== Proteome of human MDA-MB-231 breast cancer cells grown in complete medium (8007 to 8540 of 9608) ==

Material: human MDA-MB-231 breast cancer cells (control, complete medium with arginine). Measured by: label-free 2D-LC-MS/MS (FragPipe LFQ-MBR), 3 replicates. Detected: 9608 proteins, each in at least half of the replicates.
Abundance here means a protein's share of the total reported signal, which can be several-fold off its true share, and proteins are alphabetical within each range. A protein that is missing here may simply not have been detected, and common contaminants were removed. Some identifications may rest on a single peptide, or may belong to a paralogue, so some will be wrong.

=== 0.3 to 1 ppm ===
ABCG1 ATP-binding cassette sub-family G member 1
ABCG2 Broad substrate specificity ATP-binding cassette transporter ABCG2
ABHD17C Alpha/beta hydrolase domain-containing protein 17C
ABLIM1 Actin-binding LIM protein 1
ACIN1 Apoptotic chromatin condensation inducer in the nucleus
ADAM19 Disintegrin and metalloproteinase domain-containing protein 19
ADAT2 tRNA-specific adenosine deaminase 2
ADCK5 Uncharacterized aarF domain-containing protein kinase 5
AFG1L AFG1-like ATPase
AKAP7 A-kinase anchor protein 7 isoform gamma
AKIP1 A-kinase-interacting protein 1
AKTIP AKT-interacting protein
AL592284.1_HUMAN
ALKBH2 DNA oxidative demethylase ALKBH2
ALKBH6 Probable RNA/DNA demethylase ALKBH6
ALPK1 Alpha-protein kinase 1
ANAPC15 Anaphase-promoting complex subunit 15
AOX1 Aldehyde oxidase
AP1S3 AP-1 complex subunit sigma-3
APOE Apolipoprotein E
ARAP2 Arf-GAP with Rho-GAP domain, ANK repeat and PH domain-containing protein 2
AREL1 Apoptosis-resistant E3 ubiquitin protein ligase 1
ARG2 Arginase-2, mitochondrial
ARHGEF9 Rho guanine nucleotide exchange factor 9
ARMCX5 Armadillo repeat-containing X-linked protein 5
ASB7 Ankyrin repeat and SOCS box protein 7
ASPHD1 Aspartate beta-hydroxylase domain-containing protein 1
ASRGL1 Isoaspartyl peptidase/L-asparaginase
ASTE1 Single-strand DNA endonuclease ASTE1
ATAD2B ATPase family AAA domain-containing protein 2B
ATF4 Cyclic AMP-dependent transcription factor ATF-4
ATF6B Cyclic AMP-dependent transcription factor ATF-6 beta
ATG4D Cysteine protease ATG4D
ATOSB Atos homolog protein B
ATP23 Mitochondrial inner membrane protease ATP23 homolog
ATP2A1 Sarcoplasmic/endoplasmic reticulum calcium ATPase 1
ATXN1 Ataxin-1
ATXN7L2 Ataxin-7-like protein 2
B3GALNT1 UDP-GalNAc:beta-1,3-N-acetylgalactosaminyltransferase 1
BACE2 Beta-secretase 2
BMAL1 Basic helix-loop-helix ARNT-like protein 1
BNIP2 BCL2/adenovirus E1B 19 kDa protein-interacting protein 2
BTBD1 BTB/POZ domain-containing protein 1
BTD Biotinidase
BTRC F-box/WD repeat-containing protein 1A
C1orf21 Uncharacterized protein C1orf21
C1orf226 Uncharacterized protein C1orf226
C2orf42 Uncharacterized protein C2orf42
C6orf132 Uncharacterized protein C6orf132
CARD16 Caspase recruitment domain-containing protein 16
CBX7 Chromobox protein homolog 7
CCDC138 Coiled-coil domain-containing protein 138
CCDC14 Coiled-coil domain-containing protein 14
CCDC8 Coiled-coil domain-containing protein 8
CCM2 Cerebral cavernous malformations 2 protein
CCND3 G1/S-specific cyclin-D3
CD68 Macrosialin
CDCA2 Cell division cycle-associated protein 2
CDCA4 Cell division cycle-associated protein 4
CDK10 Cyclin-dependent kinase 10
CDT1 DNA replication factor Cdt1
CEBPG CCAAT/enhancer-binding protein gamma
CENPW Centromere protein W
CEP104 Centrosomal protein of 104 kDa
CEP164 Centrosomal protein of 164 kDa
CEP68 Centrosomal protein of 68 kDa
CEP89 Centrosomal protein of 89 kDa
CEP95 Centrosomal protein of 95 kDa
CES2 Cocaine esterase
CGN Cingulin
CHN1 N-chimaerin
CHST3 Carbohydrate sulfotransferase 3
CHSY1 Chondroitin sulfate synthase 1
CKMT1A Creatine kinase U-type, mitochondrial
CLDN3 Claudin-3
CLSTN1 Calsyntenin-1
COA5 Cytochrome c oxidase assembly factor 5
COBLL1 Cordon-bleu protein-like 1
COQ4 Ubiquinone biosynthesis protein COQ4 homolog, mitochondrial
COX10 Protoheme IX farnesyltransferase, mitochondrial
CPAP Centrosomal P4.1-associated protein
CPEB2 Cytoplasmic polyadenylation element-binding protein 2
CPLANE1 Ciliogenesis and planar polarity effector 1
CPM Carboxypeptidase M
CRACR2B EF-hand calcium-binding domain-containing protein 4A
CRAMP1 Protein cramped-like
CREB3L2 Cyclic AMP-responsive element-binding protein 3-like protein 2
CSF1 Macrophage colony-stimulating factor 1
CST2 Cystatin-SA
CT83 Kita-kyushu lung cancer antigen 1
CXADR Coxsackievirus and adenovirus receptor
CYB561A3 Lysosomal membrane ascorbate-dependent ferrireductase CYB561A3
DDIT4 DNA damage-inducible transcript 4 protein
DDX19B ATP-dependent RNA helicase DDX19B
DEAF1 Deformed epidermal autoregulatory factor 1 homolog
DENND2B DENN domain-containing protein 2B
DGCR6L Protein DGCR6L
DHRSX Polyprenol dehydrogenase
DNAAF9 Dynein axonemal assembly factor 9
DNAJC14 DnaJ homolog subfamily C member 14
DNAJC30 DnaJ homolog subfamily C member 30, mitochondrial
DNAL4 Dynein axonemal light chain 4
DNMT3B DNA (cytosine-5)-methyltransferase 3B
DONSON Protein downstream neighbor of Son
DOT1L Histone-lysine N-methyltransferase, H3 lysine-79 specific
DPY30 Protein dpy-30 homolog
DTD2 D-aminoacyl-tRNA deacylase 2
EEIG1 Early estrogen-induced gene 1 protein
EEIG2 EEIG family member 2
EGFL7 Epidermal growth factor-like protein 7
ELAPOR2 Endosome/lysosome-associated apoptosis and autophagy regulator family member 2
ELOVL7 Very long chain fatty acid elongase 7
EML1 Echinoderm microtubule-associated protein-like 1
ENDOG Endonuclease G, mitochondrial
ENOX2 Ecto-NOX disulfide-thiol exchanger 2
ENST00000004531.10
ENST00000225396.6
ENST00000253475.5
ENST00000259234.6
ENST00000264449.10
ENST00000266091.3
ENST00000272839.3
ENST00000273739.5
ENST00000293349.6
ENST00000297615.5
ENST00000300870.10
ENST00000307180.3
ENST00000307441.9
ENST00000307745.7
ENST00000313683.10
ENST00000317318.6
ENST00000320996.10
ENST00000334940.6
ENST00000337817.5
ENST00000338238.4
ENST00000338921.4
ENST00000341926.3
ENST00000343524.5
ENST00000345383.5
ENST00000350051.3
ENST00000366801.1
ENST00000371792.1
ENST00000382766.2
ENST00000396617.3
ENST00000396725.2
ENST00000397570.1
ENST00000403222.3
ENST00000406072.1
ENST00000407218.1
ENST00000408912.3
ENST00000413689.1
ENST00000419654.2
ENST00000427146.1
ENST00000428679.2
ENST00000436683.2
ENST00000472726.2
ENST00000473136.1
ENST00000512062.1
ENST00000525985.1
ENST00000531066.1
ENST00000536040.1
ENST00000537738.1
ENST00000538065.1
ENST00000540357.1
ENST00000544292.1
ENST00000549863.1
ENST00000557607.1
ENST00000586684.1
ENST00000592983.1
ENST00000608209.1
ETNK2 Ethanolamine kinase 2
EURL Protein EURL homolog
EVA1A Protein eva-1 homolog A
EXTL3 Exostosin-like 3
F2RL1 Proteinase-activated receptor 2
FAM135A Protein FAM135A
FAM185A Protein FAM185A
FAM204A Protein FAM204A
FAM222B Protein FAM222B
FAN1 Fanconi-associated nuclease 1
FANCL E3 ubiquitin-protein ligase FANCL
FASTK Fas-activated serine/threonine kinase
FBP1 Fructose-1,6-bisphosphatase 1
FBXO46 F-box only protein 46
FBXO5 F-box only protein 5
FBXO6 F-box only protein 6
FBXW2 F-box/WD repeat-containing protein 2
FBXW4 F-box/WD repeat-containing protein 4
FBXW8 F-box/WD repeat-containing protein 8
FGD6 FYVE, RhoGEF and PH domain-containing protein 6
FHIP2B FHF complex subunit HOOK-interacting protein 2B
FOXRED2 FAD-dependent oxidoreductase domain-containing protein 2
FRMD3 FERM domain-containing protein 3
FSTL3 Follistatin-related protein 3
FYN Tyrosine-protein kinase Fyn
FZD7 Frizzled-7
G6PC3 Glucose-6-phosphatase 3
GALNT5 Polypeptide N-acetylgalactosaminyltransferase 5
GBP4 Guanylate-binding protein 4
GDPGP1 GDP-D-glucose phosphorylase 1
GNPTAB N-acetylglucosamine-1-phosphotransferase subunits alpha/beta
GPANK1 G patch domain and ankyrin repeat-containing protein 1
GPATCH2L G patch domain-containing protein 2-like
GPC1 Glypican-1
GPN2 GPN-loop GTPase 2
GRIP1 Glutamate receptor-interacting protein 1
GRK3 G protein-coupled receptor kinase 3
GUCD1 Protein GUCD1
HECA Headcase protein homolog
HIVEP1 Zinc finger protein 40
HLA-DRB1 HLA class II histocompatibility antigen, DRB1 beta chain
HROB Homologous recombination OB-fold protein
HVCN1 Voltage-gated hydrogen channel 1
ICAM2 Intercellular adhesion molecule 2
IDUA Alpha-L-iduronidase
IFFO2 Intermediate filament family orphan 2
IFNAR1 Interferon alpha/beta receptor 1
IFT43 Intraflagellar transport protein 43 homolog
IGDCC4 Immunoglobulin superfamily DCC subclass member 4
IGFBP1 Insulin-like growth factor-binding protein 1
IL13RA1 Interleukin-13 receptor subunit alpha-1
IL1B Interleukin-1 beta
INO80D INO80 complex subunit D
INPP5E Phosphatidylinositol polyphosphate 5-phosphatase type IV
INSIG2 Insulin-induced gene 2 protein
IRF1 Interferon regulatory factor 1
ISOC2 Isochorismatase domain-containing protein 2
ITGA7 Integrin alpha-7
ITPRIPL2 Inositol 1,4,5-trisphosphate receptor-interacting protein-like 2
JADE3 Protein Jade-3
JMJD4 2-oxoglutarate and iron-dependent oxygenase JMJD4
KAT6B Histone acetyltransferase KAT6B
KATNIP Katanin-interacting protein
KBTBD6 Kelch repeat and BTB domain-containing protein 6
KBTBD7 Kelch repeat and BTB domain-containing protein 7
KCNN4 Intermediate conductance calcium-activated potassium channel protein 4
KCTD20 BTB/POZ domain-containing protein KCTD20
KLHDC2 Kelch domain-containing protein 2
KLHL12 Kelch-like protein 12
KLHL18 Kelch-like protein 18
KLHL22 Kelch-like protein 22
KMT2E Inactive histone-lysine N-methyltransferase 2E
KMT5B Histone-lysine N-methyltransferase KMT5B
KPTN KICSTOR complex protein kaptin
LAMA3 Laminin subunit alpha-3
LDB1 LIM domain-binding protein 1
LGR4 Leucine-rich repeat-containing G-protein coupled receptor 4
LIFR Leukemia inhibitory factor receptor
LIMK2 LIM domain kinase 2
LIMS2 LIM and senescent cell antigen-like-containing domain protein 2
LIPA Lysosomal acid lipase/cholesteryl ester hydrolase
LNX2 Ligand of Numb protein X 2
LOX Protein-lysine 6-oxidase
LRIG1 Leucine-rich repeats and immunoglobulin-like domains protein 1
LRP5 Low-density lipoprotein receptor-related protein 5
LRR1 Leucine-rich repeat protein 1
LRRC8B Volume-regulated anion channel subunit LRRC8B
LSM10 U7 snRNA-associated Sm-like protein LSm10
LTBP4 Latent-transforming growth factor beta-binding protein 4
LTO1 Protein LTO1 homolog
LYST Lysosomal-trafficking regulator
MAP3K1 Mitogen-activated protein kinase kinase kinase 1
MAP3K5 Mitogen-activated protein kinase kinase kinase 5
MARCHF7 E3 ubiquitin-protein ligase MARCHF7
MCM8 DNA helicase MCM8
MED11 Mediator of RNA polymerase II transcription subunit 11
MEF2D Myocyte-specific enhancer factor 2D
MEGF9 Multiple epidermal growth factor-like domains protein 9
MEST Mesoderm-specific transcript homolog protein
MEX3A RNA-binding protein MEX3A
MFSD5 Molybdate-anion transporter
MIB2 E3 ubiquitin-protein ligase MIB2
MID1IP1 Mid1-interacting protein 1
MIER3 Mesoderm induction early response protein 3
MIGA2 Mitoguardin 2
MLF1 Myeloid leukemia factor 1
MOSPD1 Motile sperm domain-containing protein 1
MPP3 MAGUK p55 subfamily member 3
MPP4 MAGUK p55 subfamily member 4
MPV17L2 Mpv17-like protein 2
MRNIP MRN complex-interacting protein
MSANTD3 Myb/SANT-like DNA-binding domain-containing protein 3
MSL3 MSL complex subunit 3
MST1R Macrophage-stimulating protein receptor
MTF1 Metal regulatory transcription factor 1
MTFR2 Mitochondrial fission regulator 2
MYBL1 Myb-related protein A
MYBL2 Myb-related protein B
MYNN Myoneurin
MYORG Myogenesis-regulating glycosidase
N4BP2L2 NEDD4-binding protein 2-like 2
NAA40 N-alpha-acetyltransferase 40
NAB1 NGFI-A-binding protein 1
NACC2 Nucleus accumbens-associated protein 2
NAF1 H/ACA ribonucleoprotein complex non-core subunit NAF1
NAT1 Arylamine N-acetyltransferase 1
NDOR1 NADPH-dependent diflavin oxidoreductase 1
NDST1 Bifunctional heparan sulfate N-deacetylase/N-sulfotransferase 1
NDUFAB1 Acyl carrier protein, mitochondrial
NECTIN1 Nectin-1
NEIL2 Endonuclease 8-like 2
NEK2 Serine/threonine-protein kinase Nek2
NFATC3 Nuclear factor of activated T-cells, cytoplasmic 3
NFKBIL1 NF-kappa-B inhibitor-like protein 1
NLK Serine/threonine-protein kinase NLK
NME4 Nucleoside diphosphate kinase, mitochondrial
NMNAT3 Nicotinamide/nicotinic acid mononucleotide adenylyltransferase 3
NOSTRIN Nostrin
NR1D2 Nuclear receptor subfamily 1 group D member 2
NSUN3 tRNA (cytosine(34)-C(5))-methyltransferase, mitochondrial
NTHL1 Endonuclease III-like protein 1
NUAK1 NUAK family SNF1-like kinase 1
NUDT10_HUMAN
NUDT7 Peroxisomal coenzyme A diphosphatase NUDT7
OAS1 2'-5'-oligoadenylate synthase 1
OAS2 2'-5'-oligoadenylate synthase 2
OGG1 N-glycosylase/DNA lyase
OLAH S-acyl fatty acid synthase thioesterase, medium chain
ORAI3 Protein orai-3
P2RX4 P2X purinoceptor 4
PACS2 Phosphofurin acidic cluster sorting protein 2
PAOX Peroxisomal N(1)-acetyl-spermine/spermidine oxidase
PASK PAS domain-containing serine/threonine-protein kinase
PBX3 Pre-B-cell leukemia transcription factor 3
PCGF1 Polycomb group RING finger protein 1
PCNX3 Pecanex-like protein 3
PDE4D 3',5'-cyclic-AMP phosphodiesterase 4D
PDE7A High affinity 3',5'-cyclic-AMP phosphodiesterase 7A
PEX26 Peroxisome assembly protein 26
PHC1 Polyhomeotic-like protein 1
PHLPP1 PH domain leucine-rich repeat-containing protein phosphatase 1
PIGQ Phosphatidylinositol N-acetylglucosaminyltransferase subunit Q
PJA1 E3 ubiquitin-protein ligase Praja-1
PLBD1 Phospholipase B-like 1
PLCL2 Inactive phospholipase C-like protein 2
PLEKHA8 Pleckstrin homology domain-containing family A member 8
PLLP Plasmolipin
PLPP3 Phospholipid phosphatase 3
PLPP6 Polyisoprenoid diphosphate/phosphate phosphohydrolase PLPP6
PLXDC2 Plexin domain-containing protein 2
PLXNB3 Plexin-B3
PNMA3 Paraneoplastic antigen Ma3
PODXL2 Podocalyxin-like protein 2
POLR3GL DNA-directed RNA polymerase III subunit RPC7-like
POLR3K DNA-directed RNA polymerase III subunit RPC10
PPDPF Pancreatic progenitor cell differentiation and proliferation factor
PPM1H Protein phosphatase 1H
PPP1R14C Protein phosphatase 1 regulatory subunit 14C
PPP1R15B Protein phosphatase 1 regulatory subunit 15B
PPP1R3F Protein phosphatase 1 regulatory subunit 3F
PRMT2 Protein arginine N-methyltransferase 2
PRRC2C Protein PRRC2C
PSMG3 Proteasome assembly chaperone 3
PTGR3 Prostaglandin reductase 3
PTPN21 Tyrosine-protein phosphatase non-receptor type 21
RAB39A Ras-related protein Rab-39A
RAB3D Ras-related protein Rab-3D
RAB6C Ras-related protein Rab-6C
RANGRF Ran guanine nucleotide release factor
RAVER2 Ribonucleoprotein PTB-binding 2
RBBP8 DNA endonuclease RBBP8
RCAN3 Calcipressin-3
RDH10 Retinol dehydrogenase 10
RECQL4 ATP-dependent DNA helicase Q4
RESF1 Retroelement silencing factor 1
REST RE1-silencing transcription factor
REXO1 RNA exonuclease 1 homolog
RFFL E3 ubiquitin-protein ligase rififylin
RFXAP Regulatory factor X-associated protein
RGL1 Ral guanine nucleotide dissociation stimulator-like 1
RGS12 Regulator of G-protein signaling 12
RGS14 Regulator of G-protein signaling 14
RGS7 Regulator of G-protein signaling 7
RHPN1 Rhophilin-1
RNF166 E3 ubiquitin-protein ligase RNF166
RNF8 E3 ubiquitin-protein ligase RNF8
ROBO3 Roundabout homolog 3
RPLP1 Large ribosomal subunit protein P1
RPUSD1 RNA pseudouridylate synthase domain-containing protein 1
RPUSD4 Pseudouridylate synthase RPUSD4, mitochondrial
RRAGB Ras-related GTP-binding protein B
RSAD2 S-adenosylmethionine-dependent nucleotide dehydratase RSAD2
RTN1 Reticulon-1
RWDD2A RWD domain-containing protein 2A
RWDD3 RWD domain-containing protein 3
RXYLT1 Ribitol-5-phosphate xylosyltransferase 1
RYK Tyrosine-protein kinase RYK
S100A9 Protein S100-A9
SARG Specifically androgen-regulated gene protein
SCD5 Stearoyl-CoA desaturase 5
SEL1L3 Protein sel-1 homolog 3
SEMA3C Semaphorin-3C
SEMA3F Semaphorin-3F
SEPSECS O-phosphoseryl-tRNA(Sec) selenium transferase
SERAC1 Protein SERAC1
SFI1 Protein SFI1 homolog
SFMBT1 Scm-like with four MBT domains protein 1
SFXN5 Sideroflexin-5
SIAH2 E3 ubiquitin-protein ligase SIAH2
SIRPA Tyrosine-protein phosphatase non-receptor type substrate 1
SIVA1 Apoptosis regulatory protein Siva
SKIL Ski-like protein
SLC17A9 Voltage-gated purine nucleotide uniporter SLC17A9
SLC25A33 Solute carrier family 25 member 33
SLC25A37 Mitoferrin-1
SLC25A42 Mitochondrial coenzyme A transporter SLC25A42
SLC26A2 Sulfate transporter
SLC2A13 Proton myo-inositol cotransporter
SLC35B3 Adenosine 3'-phospho 5'-phosphosulfate transporter 2
SLC35E2B Solute carrier family 35 member E2B
SLFN13 Schlafen family member 13
SLX4 Structure-specific endonuclease subunit SLX4
SMAD6 Mothers against decapentaplegic homolog 6
SMIM7 Small integral membrane protein 7
SMPDL3A Cyclic GMP-AMP phosphodiesterase SMPDL3A
SNAPC4 snRNA-activating protein complex subunit 4
SNRNP35 U11/U12 small nuclear ribonucleoprotein 35 kDa protein
SNX13 Sorting nexin-13
SOCS2 Suppressor of cytokine signaling 2
SOX12 Transcription factor SOX-12
SOX21 Transcription factor SOX-21
SP140 Nuclear body protein SP140
SPA17 Sperm surface protein Sp17
SPATA2L Spermatogenesis-associated protein 2-like protein
SPHK2 Sphingosine kinase 2
SPIN4 Spindlin-4
SPRTN DNA-dependent metalloprotease SPRTN
SREBF2 Sterol regulatory element-binding protein 2
SSBP3 Single-stranded DNA-binding protein 3
SSBP4 Single-stranded DNA-binding protein 4
STARD4 StAR-related lipid transfer protein 4
STC1 Stanniocalcin-1
STK17B Serine/threonine-protein kinase 17B
STK40 Serine/threonine-protein kinase 40
STOM Stomatin
STX1A Syntaxin-1A
SZT2 KICSTOR complex protein SZT2
TADA1 Transcriptional adapter 1
TAF11 Transcription initiation factor TFIID subunit 11
TAF13 Transcription initiation factor TFIID subunit 13
TAGLN3 Transgelin-3
TAPBPL Tapasin-related protein
TASP1 Threonine aspartase 1
TATDN2 3'-5' RNA nuclease TATDN2
TBC1D16 TBC1 domain family member 16
TBC1D25 TBC1 domain family member 25
TBC1D9 TBC1 domain family member 9
TCAF2 TRPM8 channel-associated factor 2
TCAIM T-cell activation inhibitor, mitochondrial
TCEAL9 Transcription elongation factor A protein-like 9
TEDC2 Tubulin epsilon and delta complex protein 2
TFDP2 Transcription factor Dp-2
TGDS dTDP-D-glucose 4,6-dehydratase
TGIF2 Homeobox protein TGIF2
TIMM10B Mitochondrial import inner membrane translocase subunit Tim10 B
TIMP3 Metalloproteinase inhibitor 3
TM2D2 TM2 domain-containing protein 2
TM7SF2 Delta(14)-sterol reductase TM7SF2
TM7SF3 Transmembrane 7 superfamily member 3
TMEM104 Transmembrane protein 104
TMEM120B Transmembrane protein 120B
TMEM154 Transmembrane protein 154
TMEM164 Transmembrane protein 164
TMEM183A Transmembrane protein 183A
TMEM231 Transmembrane protein 231
TMEM38A Trimeric intracellular cation channel type A
TMEM39A Transmembrane protein 39A
TMEM44 Transmembrane protein 44
TMEM67 Meckelin
TMEM69 Transmembrane protein 69
TMTC2 Protein O-mannosyl-transferase TMTC2
TOPORS E3 ubiquitin-protein ligase Topors
TOR2A Torsin-2A
TPST1 Protein-tyrosine sulfotransferase 1
TRAF3IP2 E3 ubiquitin ligase TRAF3IP2
TRIM37 E3 ubiquitin-protein ligase TRIM37
TRMT44 Probable tRNA (uracil-O(2)-)-methyltransferase
TSPAN9 Tetraspanin-9
TSTD2 Thiosulfate sulfurtransferase/rhodanese-like domain-containing protein 2
TTC33 Tetratricopeptide repeat protein 33
TTC39A Tetratricopeptide repeat protein 39A
UBA52 Ubiquitin-ribosomal protein eL40 fusion protein
UBXN2B UBX domain-containing protein 2B
ULK1 Serine/threonine-protein kinase ULK1
ULK3 Serine/threonine-protein kinase ULK3
UTP14C U3 small nucleolar RNA-associated protein 14 homolog C
VDR Vitamin D3 receptor
VSTM2L V-set and transmembrane domain-containing protein 2-like protein
WDR90 WD repeat-containing protein 90
WEE1 Wee1-like protein kinase
WNT5A Protein Wnt-5a
YAE1 Protein YAE1 homolog
ZBED1 E3 SUMO-protein ligase ZBED1
ZBTB17 Zinc finger and BTB domain-containing protein 17
ZBTB18 Zinc finger and BTB domain-containing protein 18
ZBTB24 Zinc finger and BTB domain-containing protein 24
ZBTB49 Zinc finger and BTB domain-containing protein 49
ZBTB9 Zinc finger and BTB domain-containing protein 9
ZC4H2 Zinc finger C4H2 domain-containing protein
ZDHHC14 Palmitoyltransferase ZDHHC14
ZDHHC16 Palmitoyltransferase ZDHHC16
ZEB2 Zinc finger E-box-binding homeobox 2
ZFP36 mRNA decay activator protein ZFP36
ZFP37 Zinc finger protein 37 homolog
ZFP90 Zinc finger protein 90 homolog
ZMAT3 Zinc finger matrin-type protein 3
ZNF174 Zinc finger protein 174
ZNF184 Zinc finger protein 184
ZNF189 Zinc finger protein 189
ZNF202 Zinc finger protein 202
ZNF250 Zinc finger protein 250
ZNF264 Zinc finger protein 264
ZNF317 Zinc finger protein 317
ZNF331 Zinc finger protein 331
ZNF335 Zinc finger protein 335
ZNF35 Zinc finger protein 35
ZNF395 Zinc finger protein 395
ZNF407 Zinc finger protein 407
ZNF460 Zinc finger protein 460
ZNF496 Zinc finger protein 496
ZNF521 Zinc finger protein 521
ZNF562 Zinc finger protein 562
ZNF581 Zinc finger protein 581
ZNF611 Zinc finger protein 611
ZNF623 Zinc finger protein 623
ZNF646 Zinc finger protein 646
ZNF670 Zinc finger protein 670
ZNF701 Zinc finger protein 701
ZNF770 Zinc finger protein 770
ZNF771 Zinc finger protein 771
ZNF816 Zinc finger protein 816
ZNF845 Zinc finger protein 845
ZNHIT1 Zinc finger HIT domain-containing protein 1
ZSWIM6 Zinc finger SWIM domain-containing protein 6